## ATP8, ATP synthase protein 8, Homo sapiens

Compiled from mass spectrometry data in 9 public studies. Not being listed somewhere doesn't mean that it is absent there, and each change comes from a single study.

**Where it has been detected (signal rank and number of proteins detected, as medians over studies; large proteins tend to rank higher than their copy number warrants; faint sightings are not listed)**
- interventricular septum; #130 of 5400 (1 study)
- craniopharyngioma; #1600 of 5300 (1 study)
- gingival fibroblasts (Homo sapiens with Human alphaherpesvirus 1); #2100 of 5200 (1 study)
- colon mucosa; #1800 of 3100 (2 studies, 1500 to 2100)
- H9 embryonic stem cells; #2400 of 4600 (1 study)
- breast; #3700 of 7300 (1 study)
- organotypic epidermis; #4000 of 6700 (1 study)
- HMC3 cells; #5600 of 8200 (1 study)

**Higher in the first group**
- triple-negative breast tumor vs matched adjacent non-tumor tissue [surgically resected breast tissue from patients with triple-negative breast cancer]: 2× (n=9)
- HSV-1 infection 36 h vs 0 h [human gingival fibroblasts cultured in vitro]: 1.5× (n=3)
- HSV-1 infection 72 h vs 0 h [human gingival fibroblasts cultured in vitro]: 1.6× (n=3)

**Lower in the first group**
- colorectal adenocarcinoma vs matched benign colonic mucosa [colorectal adenocarcinoma tissue of colorectal cancer patients vs colonic mucosa of colorectal cancer patients]: 1.6× (n=15)